Ras-related protein Rap-1b (RAP1B), Bos taurus

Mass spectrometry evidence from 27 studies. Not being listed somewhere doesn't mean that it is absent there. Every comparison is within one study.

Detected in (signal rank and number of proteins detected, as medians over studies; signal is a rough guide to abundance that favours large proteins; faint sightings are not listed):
milk somatic cells: #170 of 1500 (1 study)
myoblasts: #310 of 4800 (1 study)
submandibular gland: #280 of 3100 (1 study)
8-12 cell embryo: #270 of 1600 (1 study)
soft palate epithelial cells (Bos taurus with Foot-and-mouth disease virus): #350 of 2400 (1 study)
4-6 cell embryo: #290 of 1600 (1 study)
blastocyst: #340 of 2200 (2 studies, 310 to 360)
cerebral cortex: #260 of 1200 (1 study)
kidney: #540 of 5200 (1 study)
peripheral blood lymphocytes: #350 of 1900 (1 study)
milk: #140 of 280 (2 studies, 77 to 210)
sour cream (microbial community with Bos taurus): #180 of 400 (1 study)
blood serum: #220 of 400 (1 study)
embryo: #460 of 1700 (1 study)
granulosa cells: #790 of 4100 (1 study)
testis: #840 of 4400 (1 study)
cottage cheese (microbial community with Bos taurus): #360 of 700 (1 study)
corpus luteum: #600 of 1700 (1 study)
cumulus cells: #920 of 2100 (1 study)
MDBK cells (Bos taurus with Caprine alphaherpesvirus 1): #1400 of 3100 (1 study)
MDBK cells: #1400 of 3100 (1 study)
rumen epithelium: #1500 of 3000 (1 study)
arcuate nucleus: #2800 of 4300 (1 study)

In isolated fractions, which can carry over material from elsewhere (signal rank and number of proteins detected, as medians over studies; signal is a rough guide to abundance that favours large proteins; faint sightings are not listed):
blood serum, filter-retained particles: #26 of 1100 (1 study)
rod outer segments, membranes: #77 of 2900 (1 study)
milk, extracellular vesicles: #100 of 490 (1 study)
fetal bovine serum, small extracellular vesicles: #190 of 800 (1 study)
uterine fluid, extracellular vesicles: #340 of 2100 (1 study)
heart, mitochondria: #440 of 3500 (1 study)
seminal plasma, extracellular vesicles: #460 of 1800 (1 study)

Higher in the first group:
pregnancy month >7 vs month 1-2, in corpus luteum of German Fleckvieh dairy cows: 1.6x (n=8)